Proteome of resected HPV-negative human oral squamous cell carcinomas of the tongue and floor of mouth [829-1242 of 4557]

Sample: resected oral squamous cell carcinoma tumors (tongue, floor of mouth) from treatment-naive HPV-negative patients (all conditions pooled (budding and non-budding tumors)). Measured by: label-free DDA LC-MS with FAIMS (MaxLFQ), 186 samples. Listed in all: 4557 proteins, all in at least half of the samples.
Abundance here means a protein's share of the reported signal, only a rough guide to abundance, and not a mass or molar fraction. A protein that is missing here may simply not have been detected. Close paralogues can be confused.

Collagen alpha-1(VII) chain (COL7A1): 0.014%, detected in 185 of 186; Synaptic vesicle membrane protein VAT-1 homolog (VAT1): 0.014%; Troponin T, fast skeletal muscle (TNNT3): 0.014%, detected in 135 of 186; 26S proteasome regulatory subunit 10B (PSMC6): 0.014%; Complement C1q subcomponent subunit C (C1QC): 0.014%; Importin subunit beta-1 (KPNB1): 0.014%; Palladin (PALLD): 0.014%; Eukaryotic translation initiation factor 3 subunit B (EIF3B): 0.014%; HLA class II histocompatibility antigen, DR alpha chain (HLA-DRA): 0.014%; Eukaryotic translation initiation factor 2 subunit 3 (EIF2S3): 0.014%; Ras-related protein Rab-14 (RAB14): 0.014%; LIM domain and actin-binding protein 1 (LIMA1): 0.014%; Deoxyribose-phosphate aldolase (DERA): 0.014%; Large ribosomal subunit protein eL43 (RPL37A): 0.014%; ATP-dependent 6-phosphofructokinase, platelet type (PFKP): 0.014%; Kinectin (KTN1): 0.014%.
Rho GDP-dissociation inhibitor 2 (ARHGDIB): 0.014%; Osteoclast-stimulating factor 1 (OSTF1): 0.014%; 26S proteasome non-ATPase regulatory subunit 11 (PSMD11): 0.014%; ERO1-like protein alpha (ERO1A): 0.014%; ATPase family gene 2 protein homolog B (AFG2B): 0.014%, detected in 183 of 186; Pyruvate dehydrogenase E1 component subunit beta, mitochondrial (PDHB): 0.014%; Collagen alpha-2(V) chain (COL5A2): 0.014%, detected in 184 of 186; Annexin A7 (ANXA7): 0.014%; EMILIN-1 (EMILIN1): 0.014%; Mast cell carboxypeptidase A (CPA3): 0.014%, detected in 178 of 186; Proteasome subunit alpha type-5 (PSMA5): 0.014%; Epoxide hydrolase 1 (EPHX1): 0.014%, detected in 185 of 186; Bifunctional purine biosynthesis protein ATIC (ATIC): 0.014%; Alpha-aminoadipic semialdehyde dehydrogenase (ALDH7A1): 0.014%; Electron transfer flavoprotein subunit alpha, mitochondrial (ETFA): 0.014%; RNA-binding protein 14 (RBM14): 0.014%.
ATP-dependent RNA helicase DHX15 (DHX15): 0.014%; Coatomer subunit beta (COPB1): 0.014%; Protein Niban 2 (NIBAN2): 0.014%; Protein FAM83H (FAM83H): 0.013%, detected in 184 of 186; Glutathione S-transferase kappa 1 (GSTK1): 0.013%; UBX domain-containing protein 1 (UBXN1): 0.013%; Heparan sulfate glucosamine 3-O-sulfotransferase 1 (HS3ST1): 0.013%, detected in 162 of 186; Eukaryotic initiation factor 4A-II (EIF4A2): 0.013%; Stomatin (STOM): 0.013%; Xaa-Pro dipeptidase (PEPD): 0.013%; Laminin subunit beta-3 (LAMB3): 0.013%, detected in 185 of 186; Transferrin receptor protein 1 (TFRC): 0.013%; Nucleolar protein 56 (NOP56): 0.013%; Programmed cell death protein 5 (PDCD5): 0.013%; Bifunctional 3'-phosphoadenosine 5'-phosphosulfate synthase 1 (PAPSS1): 0.013%; Immunoglobulin lambda variable 3-21 (IGLV3-21): 0.013%.
Lysosome membrane protein 2 (SCARB2): 0.013%; 3-hydroxyacyl-CoA dehydrogenase type-2 (HSD17B10): 0.013%; Eukaryotic translation initiation factor 6 (EIF6): 0.013%; Eukaryotic translation initiation factor 3 subunit A (EIF3A): 0.013%; Coatomer subunit gamma-1 (COPG1): 0.013%; Coactosin-like protein (COTL1): 0.013%; Keratin, type II cytoskeletal 3 (KRT3): 0.013%, detected in 180 of 186; Y-box-binding protein 3 (YBX3): 0.013%; Collagen alpha-1(XVIII) chain (COL18A1): 0.013%; EF-hand domain-containing protein D2 (EFHD2): 0.013%; Splicing factor U2AF 35 kDa subunit (U2AF1): 0.013%; Choline-phosphate cytidylyltransferase A (PCYT1A): 0.013%; Myosin regulatory light polypeptide 9 (MYL9): 0.013%, detected in 184 of 186; Peptidyl-prolyl cis-trans isomerase FKBP2 (FKBP2): 0.013%, detected in 185 of 186; Myosin regulatory light chain 11 (MYL11): 0.013%, detected in 130 of 186; Dynamin-2 (DNM2): 0.013%.
Neutrophil gelatinase-associated lipocalin (LCN2): 0.013%, detected in 180 of 186; Sorbitol dehydrogenase (SORD): 0.013%; 2-oxoglutarate dehydrogenase complex component E1 (OGDH): 0.013%; V-type proton ATPase subunit B, brain isoform (ATP6V1B2): 0.013%; 2,4-dienoyl-CoA reductase [(3E)-enoyl-CoA-producing], mitochondrial (DECR1): 0.013%; Fibulin-2 (FBLN2): 0.013%; Dermatopontin (DPT): 0.013%; Ubiquitin thioesterase OTUB1 (OTUB1): 0.013%; Leucine carboxyl methyltransferase 1 (LCMT1): 0.013%, detected in 184 of 186; Protein DEK (DEK): 0.013%; Protein ERGIC-53 (LMAN1): 0.013%; Protein transport protein Sec23A (SEC23A): 0.013%; Microfibrillar-associated protein 2 (MFAP2): 0.013%; Calmodulin-like protein 5 (CALML5): 0.013%, detected in 166 of 186; Collagen alpha-3(IV) chain (COL4A3): 0.013%, detected in 159 of 186; Cell division cycle 5-like protein (CDC5L): 0.013%.
Myosin-10 (MYH10): 0.013%; Coatomer subunit beta' (COPB2): 0.013%; Splicing factor 3A subunit 3 (SF3A3): 0.013%; Microtubule-actin cross-linking factor 1, isoforms 1/2/3/4/5 (MACF1): 0.013%; Cytosolic acyl coenzyme A thioester hydrolase (ACOT7): 0.013%; Serine/threonine-protein phosphatase PP1-beta catalytic subunit (PPP1CB): 0.013%; V-type proton ATPase subunit G 1 (ATP6V1G1): 0.013%; Glyoxalase domain-containing protein 4 (GLOD4): 0.013%; 2'-5'-oligoadenylate synthase 3 (OAS3): 0.013%; Splicing factor U2AF 65 kDa subunit (U2AF2): 0.013%; Ras-related protein Rab-6A (RAB6A): 0.013%; Inactive tyrosine-protein kinase 7 (PTK7): 0.013%, detected in 184 of 186; Platelet-activating factor acetylhydrolase IB subunit beta (PAFAH1B1): 0.013%; Histone-binding protein RBBP4 (RBBP4): 0.013%; SPARC (SPARC): 0.013%, detected in 179 of 186; Paraspeckle component 1 (PSPC1): 0.013%.
Lupus La protein (SSB): 0.013%; Calpain small subunit 1 (CAPNS1): 0.013%; Prefoldin subunit 2 (PFDN2): 0.013%; eIF5-mimic protein 1 (BZW2): 0.013%; Antigen peptide transporter 2 (TAP2): 0.013%; Vacuolar protein sorting-associated protein 35 (VPS35): 0.013%; Density-regulated protein (DENR): 0.013%; Splicing factor 1 (SF1): 0.013%; PDZ and LIM domain protein 3 (PDLIM3): 0.013%, detected in 177 of 186; Protein POF1B (POF1B): 0.013%, detected in 145 of 186; Sorting nexin-3 (SNX3): 0.012%; AP-2 complex subunit alpha-1 (AP2A1): 0.012%; Signal recognition particle 14 kDa protein (SRP14): 0.012%; Serpin B3 (SERPINB3): 0.012%, detected in 177 of 186; C-1-tetrahydrofolate synthase, cytoplasmic (MTHFD1): 0.012%; Cytoplasmic aconitate hydratase (ACO1): 0.012%.
Coiled-coil domain-containing protein 124 (CCDC124): 0.012%; Superoxide dismutase [Cu-Zn] (SOD1): 0.012%; Aspartate aminotransferase, cytoplasmic (GOT1): 0.012%; Immunoglobulin lambda variable 1-47 (IGLV1-47): 0.012%; Peptidyl-prolyl cis-trans isomerase F, mitochondrial (PPIF): 0.012%; Peroxisomal multifunctional enzyme type 2 (HSD17B4): 0.012%; Prefoldin subunit 3 (VBP1): 0.012%, detected in 184 of 186; 26S proteasome regulatory subunit 8 (PSMC5): 0.012%; Obg-like ATPase 1 (OLA1): 0.012%; Puromycin-sensitive aminopeptidase (NPEPPS): 0.012%; U1 small nuclear ribonucleoprotein 70 kDa (SNRNP70): 0.012%; Cytochrome c oxidase subunit 5A, mitochondrial (COX5A): 0.012%; Inter-alpha-trypsin inhibitor heavy chain H1 (ITIH1): 0.012%; RUN and FYVE domain-containing protein 2 (RUFY2): 0.012%, detected in 112 of 186; Liprin-beta-1 (PPFIBP1): 0.012%, detected in 181 of 186; Band 3 anion transport protein (SLC4A1): 0.012%, detected in 185 of 186.
NADH dehydrogenase [ubiquinone] 1 alpha subcomplex subunit 13 (NDUFA13): 0.012%; GTPase IMAP family member 4 (GIMAP4): 0.012%; Programmed cell death protein 6 (PDCD6): 0.012%; Succinate dehydrogenase [ubiquinone] flavoprotein subunit, mitochondrial (SDHA): 0.012%; ADP-ribosylation factor 4 (ARF4): 0.012%; LIM domain-containing protein ajuba (AJUBA): 0.012%, detected in 148 of 186; LEM domain-containing protein 2 (LEMD2): 0.012%; Myosin-14 (MYH14): 0.012%; Protein transport protein Sec31A (SEC31A): 0.012%; Long-chain-fatty-acid--CoA ligase 1 (ACSL1): 0.012%; ATP-dependent RNA helicase DDX1 (DDX1): 0.012%; Tricarboxylate transport protein, mitochondrial (SLC25A1): 0.012%; Adipocyte plasma membrane-associated protein (APMAP): 0.012%; Ras-related protein Rab-21 (RAB21): 0.012%; NADH-cytochrome b5 reductase 1 (CYB5R1): 0.012%; General vesicular transport factor p115 (USO1): 0.012%.
Phosphatidylinositol 4-kinase alpha (PI4KA): 0.012%, detected in 185 of 186; Plasminogen (PLG): 0.012%; Alpha-2-macroglobulin-like protein 1 (A2ML1): 0.012%, detected in 163 of 186; PDZ and LIM domain protein 7 (PDLIM7): 0.012%, detected in 184 of 186; Phosphoglucomutase-1 (PGM1): 0.012%; Myosin light chain 3 (MYL3): 0.012%, detected in 118 of 186; NADH dehydrogenase [ubiquinone] 1 beta subcomplex subunit 10 (NDUFB10): 0.012%; C4b-binding protein alpha chain (C4BPA): 0.012%; Probable glutathione peroxidase 8 (GPX8): 0.012%, detected in 159 of 186; Troponin I, slow skeletal muscle (TNNI1): 0.012%, detected in 135 of 186; Persulfide dioxygenase ETHE1, mitochondrial (ETHE1): 0.012%; Cytochrome c oxidase subunit 6B1 (COX6B1): 0.012%; Dynein light chain 1, cytoplasmic (DYNLL1): 0.012%; Immunoglobulin J chain (JCHAIN): 0.012%, detected in 185 of 186; Tubulin--tyrosine ligase-like protein 12 (TTLL12): 0.012%; Fatty acid synthase (FASN): 0.012%.
Lymphocyte-specific protein 1 (LSP1): 0.012%; ATP-dependent 6-phosphofructokinase, liver type (PFKL): 0.012%; Proteasomal ubiquitin receptor ADRM1 (ADRM1): 0.012%; Aspartyl aminopeptidase (DNPEP): 0.012%; Activator of 90 kDa heat shock protein ATPase homolog 1 (AHSA1): 0.012%; 26S proteasome regulatory subunit 6B (PSMC4): 0.012%; CYFIP-related Rac1 interactor B (CYRIB): 0.012%; NADH dehydrogenase [ubiquinone] iron-sulfur protein 3, mitochondrial (NDUFS3): 0.012%; Regulator of nonsense transcripts 1 (UPF1): 0.012%; 26S proteasome non-ATPase regulatory subunit 1 (PSMD1): 0.012%; Phosphopentomutase (PGM2): 0.012%; Collagen alpha-2(XI) chain (COL11A2): 0.011%, detected in 153 of 186; Tapasin (TAPBP): 0.011%; Inosine-5'-monophosphate dehydrogenase 2 (IMPDH2): 0.011%; Mitochondrial import receptor subunit TOM70 (TOMM70): 0.011%; Cadherin-1 (CDH1): 0.011%, detected in 185 of 186.
B-cell receptor-associated protein 31 (BCAP31): 0.011%; Vesicle-associated membrane protein-associated protein B/C (VAPB): 0.011%; Proteasome subunit alpha type-6 (PSMA6): 0.011%; Isocitrate dehydrogenase [NAD] subunit alpha, mitochondrial (IDH3A): 0.011%; Myeloblastin (PRTN3): 0.011%, detected in 174 of 186; Metastasis-associated protein MTA2 (MTA2): 0.011%; Polyadenylate-binding protein 2 (PABPN1): 0.011%; Sorting nexin-5 (SNX5): 0.011%; ADP-ribosylation factor-like protein 3 (ARL3): 0.011%; Cytoplasmic dynein 1 intermediate chain 2 (DYNC1I2): 0.011%; Dihydrolipoyllysine-residue succinyltransferase component of 2-oxoglutarate dehydrogenase complex, mitochondrial (DLST): 0.011%; Glutathione peroxidase 1 (GPX1): 0.011%; Eukaryotic translation initiation factor 5 (EIF5): 0.011%; Rho-related GTP-binding protein RhoC (RHOC): 0.011%, detected in 185 of 186; Heat shock-related 70 kDa protein 2 (HSPA2): 0.011%; Histone deacetylase 1 (HDAC1): 0.011%.
E3 ubiquitin-protein ligase RNF213 (RNF213): 0.011%; Complement C1s subcomponent (C1S): 0.011%; Bifunctional glutamate/proline--tRNA ligase (EPRS1): 0.011%; Aminoacyl tRNA synthase complex-interacting multifunctional protein 1 (AIMP1): 0.011%; Tyrosine-protein kinase CSK (CSK): 0.011%; cAMP-dependent protein kinase type I-alpha regulatory subunit (PRKAR1A): 0.011%; Translocon-associated protein subunit gamma (SSR3): 0.011%; Gamma-interferon-inducible protein 16 (IFI16): 0.011%; Eukaryotic translation initiation factor 3 subunit J (EIF3J): 0.011%; Involucrin (IVL): 0.011%, detected in 171 of 186; Double-stranded RNA-specific adenosine deaminase (ADAR): 0.011%; Aldehyde dehydrogenase, dimeric NADP-preferring (ALDH3A1): 0.011%, detected in 183 of 186; Extended synaptotagmin-1 (ESYT1): 0.011%; Protein-glutamine gamma-glutamyltransferase E (TGM3): 0.011%, detected in 160 of 186; Ubiquitin carboxyl-terminal hydrolase 14 (USP14): 0.011%; Troponin T, slow skeletal muscle (TNNT1): 0.011%, detected in 119 of 186.
DnaJ homolog subfamily A member 1 (DNAJA1): 0.011%; Protein S100-A14 (S100A14): 0.011%, detected in 185 of 186; Apoptosis-inducing factor 1, mitochondrial (AIFM1): 0.011%; Tubulin-specific chaperone A (TBCA): 0.011%; Cystatin-A (CSTA): 0.011%, detected in 177 of 186; Putative divalent cation/proton antiporter TMEM165 (TMEM165): 0.011%; Prospero homeobox protein 1 (PROX1): 0.011%, detected in 182 of 186; 26S proteasome non-ATPase regulatory subunit 3 (PSMD3): 0.011%; Proteasome subunit alpha type-3 (PSMA3): 0.011%; Laminin subunit beta-1 (LAMB1): 0.011%, detected in 184 of 186; Carbonic anhydrase 3 (CA3): 0.011%, detected in 160 of 186; Emerin (EMD): 0.011%; Tumor protein D54 (TPD52L2): 0.011%; Sorting nexin-6 (SNX6): 0.011%; Eukaryotic translation initiation factor 3 subunit H (EIF3H): 0.011%, detected in 183 of 186; Keratin, type II cytoskeletal 74 (KRT74): 0.011%, detected in 172 of 186.
Acidic leucine-rich nuclear phosphoprotein 32 family member E (ANP32E): 0.011%; Dynactin subunit 2 (DCTN2): 0.011%; CCHC-type zinc finger nucleic acid binding protein (CNBP): 0.011%; Protein mono-ADP-ribosyltransferase PARP4 (PARP4): 0.011%; Splicing factor 3A subunit 1 (SF3A1): 0.011%; DnaJ homolog subfamily B member 11 (DNAJB11): 0.011%; ADP-ribosylation factor-like protein 8B (ARL8B): 0.011%; Inter-alpha-trypsin inhibitor heavy chain H4 (ITIH4): 0.011%; Hematopoietic lineage cell-specific protein (HCLS1): 0.011%; Kinesin-1 heavy chain (KIF5B): 0.011%; Immunoglobulin heavy variable 3-74 (IGHV3-74): 0.011%; Proteasome subunit beta type-4 (PSMB4): 0.011%; Nuclear mitotic apparatus protein 1 (NUMA1): 0.011%; Myosin regulatory light chain 2, ventricular/cardiac muscle isoform (MYL2): 0.011%, detected in 119 of 186; Pyruvate dehydrogenase E1 component subunit alpha, somatic form, mitochondrial (PDHA1): 0.011%; Adenylosuccinate synthetase isozyme 2 (ADSS2): 0.011%.
Golgi-associated plant pathogenesis-related protein 1 (GLIPR2): 0.01%, detected in 180 of 186; Apolipoprotein A-IV (APOA4): 0.01%; Crk-like protein (CRKL): 0.01%; Apoptotic chromatin condensation inducer in the nucleus (ACIN1): 0.01%; Nucleolar RNA helicase 2 (DDX21): 0.01%; Nidogen-2 (NID2): 0.01%; Junctional adhesion molecule A (F11R): 0.01%; Mesencephalic astrocyte-derived neurotrophic factor (MANF): 0.01%; Proteasome activator complex subunit 2 (PSME2): 0.01%; S-formylglutathione hydrolase (ESD): 0.01%; HLA class II histocompatibility antigen gamma chain (CD74): 0.01%, detected in 178 of 186; Transformer-2 protein homolog beta (TRA2B): 0.01%; Glutathione peroxidase 3 (GPX3): 0.01%, detected in 185 of 186; Alanine--tRNA ligase, cytoplasmic (AARS1): 0.01%; Clathrin light chain B (CLTB): 0.01%, detected in 185 of 186; Cytochrome c oxidase subunit 5B, mitochondrial (COX5B): 0.01%.
V-type proton ATPase catalytic subunit A (ATP6V1A): 0.01%; Brain acid soluble protein 1 (BASP1): 0.01%; Profilin-2 (PFN2): 0.01%, detected in 172 of 186; Cysteine-rich protein 1 (CRIP1): 0.01%, detected in 180 of 186; NADH dehydrogenase [ubiquinone] flavoprotein 1, mitochondrial (NDUFV1): 0.01%; Peptidyl-prolyl cis-trans isomerase FKBP10 (FKBP10): 0.01%, detected in 176 of 186; AP-2 complex subunit mu (AP2M1): 0.01%; Beta-enolase (ENO3): 0.01%, detected in 171 of 186; NHP2-like protein 1 (SNU13): 0.01%; Glycylpeptide N-tetradecanoyltransferase 1 (NMT1): 0.01%; Rho guanine nucleotide exchange factor 1 (ARHGEF1): 0.01%; Protein Dr1 (DR1): 0.01%, detected in 185 of 186; Small proline-rich protein 3 (SPRR3): 0.01%, detected in 128 of 186; Cytochrome b-c1 complex subunit Rieske, mitochondrial (UQCRFS1): 0.01%; E3 UFM1-protein ligase 1 (UFL1): 0.01%; GMP synthase [glutamine-hydrolyzing] (GMPS): 0.01%.
Transcriptional activator protein Pur-alpha (PURA): 0.01%; Delta-aminolevulinic acid dehydratase (ALAD): 0.01%; Complement C1q subcomponent subunit B (C1QB): 0.01%; MICAL-like protein 1 (MICALL1): 0.01%, detected in 172 of 186; Dihydrolipoyl dehydrogenase, mitochondrial (DLD): 0.01%; Dynactin subunit 1 (DCTN1): 0.01%; Fibromodulin (FMOD): 0.01%, detected in 185 of 186; SUMO-conjugating enzyme UBC9 (UBE2I): 0.01%, detected in 176 of 186; Biliverdin reductase A (BLVRA): 0.01%; Peptidyl-prolyl cis-trans isomerase FKBP4 (FKBP4): 0.01%; GDP-L-fucose synthase (GFUS): 0.01%; Leucine--tRNA ligase, cytoplasmic (LARS1): 0.01%; Splicing factor 3B subunit 6 (SF3B6): 0.01%; Alpha-protein kinase 3 (ALPK3): 0.01%, detected in 99 of 186; Parathymosin (PTMS): 0.01%, detected in 161 of 186; Aldehyde dehydrogenase 1A1 (ALDH1A1): 0.01%, detected in 185 of 186.
NSFL1 cofactor p47 (NSFL1C): 0.0099%; Cell cycle and apoptosis regulator protein 2 (CCAR2): 0.0099%; Pyridoxal-dependent decarboxylase domain-containing protein 1 (PDXDC1): 0.0099%, detected in 180 of 186; Glypican-1 (GPC1): 0.0099%, detected in 185 of 186; NADH dehydrogenase [ubiquinone] 1 alpha subcomplex subunit 9, mitochondrial (NDUFA9): 0.0099%; 26S proteasome non-ATPase regulatory subunit 4 (PSMD4): 0.0099%; N-acetylneuraminate-9-phosphate synthase (NANS): 0.0099%; Myeloid cell nuclear differentiation antigen (MNDA): 0.0099%; Erlin-2 (ERLIN2): 0.0099%, detected in 184 of 186; RNA-binding protein RO60 (RO60): 0.0098%; Prosaposin (PSAP): 0.0098%; Sodium/potassium-transporting ATPase subunit beta-1 (ATP1B1): 0.0098%; RNA-binding protein with serine-rich domain 1 (RNPS1): 0.0098%; Myotrophin (MTPN): 0.0098%; 5-hydroxymethyl-dUMP N-hydrolase (DNPH1): 0.0098%; WD40 repeat-containing protein SMU1 (SMU1): 0.0098%.
Glutathione reductase, mitochondrial (GSR): 0.0098%; Aspartyl/asparaginyl beta-hydroxylase (ASPH): 0.0098%; Cyclic AMP-responsive element-binding protein 1 (CREB1): 0.0098%, detected in 163 of 186; Chromatin target of PRMT1 protein (CHTOP): 0.0097%; AP-1 complex subunit beta-1 (AP1B1): 0.0097%; Calponin-3 (CNN3): 0.0097%, detected in 185 of 186; Translational activator of cytochrome c oxidase 1 (TACO1): 0.0097%, detected in 152 of 186; Pyridoxal kinase (PDXK): 0.0097%; Endoplasmic reticulum aminopeptidase 1 (ERAP1): 0.0097%; CD59 glycoprotein (CD59): 0.0097%; Ras suppressor protein 1 (RSU1): 0.0097%; Chromodomain-helicase-DNA-binding protein 4 (CHD4): 0.0097%; Creatine kinase B-type (CKB): 0.0097%, detected in 174 of 186; Heme oxygenase 2 (HMOX2): 0.0097%; Bifunctional phosphoribosylaminoimidazole carboxylase/phosphoribosylaminoimidazole succinocarboxamide synthetase (PAICS): 0.0097%; Probable ATP-dependent RNA helicase DDX6 (DDX6): 0.0097%.
Nidogen-1 (NID1): 0.0097%; Hydroxyacyl-coenzyme A dehydrogenase, mitochondrial (HADH): 0.0097%; Glycine--tRNA ligase (GARS1): 0.0097%; RNA-binding protein 25 (RBM25): 0.0097%; H/ACA ribonucleoprotein complex subunit 2 (NHP2): 0.0096%; DNA damage-binding protein 1 (DDB1): 0.0096%; 28S rRNA (cytosine(4447)-C(5))-methyltransferase (NOP2): 0.0096%, detected in 185 of 186; Tax1-binding protein 3 (TAX1BP3): 0.0096%, detected in 185 of 186; Procollagen galactosyltransferase 1 (COLGALT1): 0.0096%; Interleukin-1 receptor antagonist protein (IL1RN): 0.0096%, detected in 170 of 186; Fermitin family homolog 3 (FERMT3): 0.0096%, detected in 184 of 186; Ubiquitin-conjugating enzyme E2 variant 1 (UBE2V1): 0.0096%, detected in 185 of 186; Spectrin beta chain, erythrocytic (SPTB): 0.0096%, detected in 180 of 186; Pigment epithelium-derived factor (SERPINF1): 0.0096%; Heme-binding protein 1 (HEBP1): 0.0095%; Eukaryotic translation initiation factor 1A, X-chromosomal (EIF1AX): 0.0095%.
Collagen alpha-1(IV) chain (COL4A1): 0.0095%; Trifunctional purine biosynthetic protein adenosine-3 (GART): 0.0095%; Glycogen phosphorylase, liver form (PYGL): 0.0095%; Transcription elongation regulator 1 (TCERG1): 0.0095%; Isoleucine--tRNA ligase, mitochondrial (IARS2): 0.0095%; Hypoxanthine-guanine phosphoribosyltransferase (HPRT1): 0.0095%; Dipeptidyl peptidase 3 (DPP3): 0.0095%; AH receptor-interacting protein (AIP): 0.0095%; Guanylate-binding protein 6 (GBP6): 0.0095%, detected in 172 of 186; Adipocyte enhancer-binding protein 1 (AEBP1): 0.0095%; Prolyl 4-hydroxylase subunit alpha-2 (P4HA2): 0.0095%, detected in 181 of 186; Phenylalanine--tRNA ligase beta subunit (FARSB): 0.0095%; Aldo-keto reductase family 1 member C1 (AKR1C1): 0.0095%, detected in 185 of 186; 6-phosphogluconolactonase (PGLS): 0.0095%; Serine-threonine kinase receptor-associated protein (STRAP): 0.0094%; Inter-alpha-trypsin inhibitor heavy chain H2 (ITIH2): 0.0094%.
Delta-1-pyrroline-5-carboxylate synthase (ALDH18A1): 0.0094%; Thioredoxin domain-containing protein 12 (TXNDC12): 0.0094%; Ribosomal protein eS27-like (RPS27L): 0.0094%, detected in 185 of 186; AP-2 complex subunit sigma (AP2S1): 0.0094%; Pre-mRNA-processing factor 19 (PRPF19): 0.0094%; GTP:AMP phosphotransferase AK3, mitochondrial (AK3): 0.0094%; Serine/arginine-rich splicing factor 9 (SRSF9): 0.0094%; LIM and cysteine-rich domains protein 1 (LMCD1): 0.0093%, detected in 184 of 186; Ribosomal L1 domain-containing protein 1 (RSL1D1): 0.0093%; Glutamine--tRNA ligase (QARS1): 0.0093%; Cell adhesion molecule CEACAM5 (CEACAM5): 0.0093%, detected in 183 of 186; NAD(P) transhydrogenase, mitochondrial (NNT): 0.0093%; DNA topoisomerase 1 (TOP1): 0.0093%; Eukaryotic translation initiation factor 3 subunit I (EIF3I): 0.0093%; Peptidyl-prolyl cis-trans isomerase NIMA-interacting 1 (PIN1): 0.0093%; Casein kinase I isoform alpha (CSNK1A1): 0.0092%.
Myosin-8 (MYH8): 0.0092%, detected in 123 of 186; Programmed cell death protein 4 (PDCD4): 0.0092%; Integrin alpha-V (ITGAV): 0.0092%, detected in 185 of 186; Mitogen-activated protein kinase 14 (MAPK14): 0.0092%; Surfeit locus protein 4 (SURF4): 0.0092%; Cysteine and glycine-rich protein 2 (CSRP2): 0.0092%; Zinc finger CCCH-type antiviral protein 1 (ZC3HAV1): 0.0092%; V-type proton ATPase subunit E 1 (ATP6V1E1): 0.0092%; ATP-dependent RNA helicase DHX30 (DHX30): 0.0092%, detected in 183 of 186; Calponin-1 (CNN1): 0.0092%, detected in 181 of 186; Keratin, type II cytoskeletal 75 (KRT75): 0.0091%, detected in 173 of 186; Aflatoxin B1 aldehyde reductase member 2 (AKR7A2): 0.0091%; Laminin subunit beta-2 (LAMB2): 0.0091%; Exportin-2 (CSE1L): 0.0091%; Nucleobindin-1 (NUCB1): 0.0091%; Protein phosphatase 1G (PPM1G): 0.0091%.
Prolow-density lipoprotein receptor-related protein 1 (LRP1): 0.0091%; Charged multivesicular body protein 4b (CHMP4B): 0.0091%; Nucleolar protein 58 (NOP58): 0.009%; Aldehyde dehydrogenase family 3 member A2 (ALDH3A2): 0.009%; Obscurin (OBSCN): 0.009%, detected in 158 of 186; Laminin subunit gamma-2 (LAMC2): 0.009%, detected in 177 of 186; Splicing factor 3B subunit 1 (SF3B1): 0.009%; UDP-glucose:glycoprotein glucosyltransferase 1 (UGGT1): 0.009%; Cleavage and polyadenylation specificity factor subunit 6 (CPSF6): 0.009%; Enoyl-CoA hydratase, mitochondrial (ECHS1): 0.009%; Serine/threonine-protein kinase 24 (STK24): 0.009%; Cartilage-associated protein (CRTAP): 0.009%, detected in 182 of 186; Scaffold protein ILK (ILK): 0.009%; Interferon-induced, double-stranded RNA-activated protein kinase (EIF2AK2): 0.009%; Probable ATP-dependent RNA helicase DDX46 (DDX46): 0.009%; Leukotriene A-4 hydrolase (LTA4H): 0.009%.
CD9 antigen (CD9): 0.009%; RNA-binding protein FXR1 (FXR1): 0.009%; Integrator complex subunit 2 (INTS2): 0.009%, detected in 125 of 186; Alcohol dehydrogenase class-3 (ADH5): 0.0089%; La-related protein 1 (LARP1): 0.0089%; Tubulin beta 8B (TUBB8B): 0.0089%, detected in 182 of 186; Thrombospondin-2 (THBS2): 0.0089%, detected in 168 of 186; Rho GTPase-activating protein 1 (ARHGAP1): 0.0089%; Tight junction protein 1 (TJP1): 0.0089%; RNA 2'-O-methyltransferase FBLL1 (FBLL1): 0.0089%, detected in 184 of 186; Eukaryotic translation initiation factor 2A (EIF2A): 0.0089%; Large ribosomal subunit protein uL15m (MRPL15): 0.0089%; Methanethiol oxidase (SELENBP1): 0.0089%, detected in 184 of 186; Histidine-rich glycoprotein (HRG): 0.0089%.